BT_4582 Amidophosphoribosyltransferase, Bacteroides thetaiotaomicron

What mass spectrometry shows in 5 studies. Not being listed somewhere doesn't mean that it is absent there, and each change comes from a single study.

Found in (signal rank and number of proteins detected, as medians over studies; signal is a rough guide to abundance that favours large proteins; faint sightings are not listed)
* cultured cells; no. 650 of 1900 (4 studies, 510 to 770)
* cultured cells (Bacteroides thetaiotaomicron with Agathobacter rectalis); no. 790 of 2000 (1 study)

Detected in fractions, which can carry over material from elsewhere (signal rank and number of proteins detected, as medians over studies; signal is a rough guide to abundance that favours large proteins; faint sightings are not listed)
* cultured cells, membranes; no. 740 of 3200 (1 study)